== Gallus gallus NEDD4L – HECT-type E3 ubiquitin transferase ==

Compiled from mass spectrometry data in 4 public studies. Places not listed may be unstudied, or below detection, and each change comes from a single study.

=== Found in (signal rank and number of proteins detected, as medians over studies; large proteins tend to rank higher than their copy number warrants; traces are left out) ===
- brain [no. 2000 of 6300 (1 study)]
- DT40 cells [no. 2200 of 5100 (2 studies, 2100 to 2300)]
- bursa of Fabricius (Gallus gallus with Reticuloendotheliosis virus) [no. 2700 of 5600 (1 study)]